## Extracellular metalloproteinase (RHTO_04696), Rhodotorula toruloides

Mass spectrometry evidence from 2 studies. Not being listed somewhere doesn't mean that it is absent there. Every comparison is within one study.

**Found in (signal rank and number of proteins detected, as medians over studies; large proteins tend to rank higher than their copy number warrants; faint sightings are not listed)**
- cultured cells | no. 1400 of 3000 (2 studies, 1100 to 1700)

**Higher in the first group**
- adapted strain with 20 mmol/L H2O2 (171 h) vs parental strain without H2O2 (168 h), both in late stationary phase [Rhodotorula toruloides cells grown on xylose in batch bioreactors]: 2.7× (n=3)

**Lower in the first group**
- 168 h late stationary phase vs 48 h exponential phase [Rhodotorula toruloides cells grown on xylose in batch bioreactors]: 3.3× (n=3)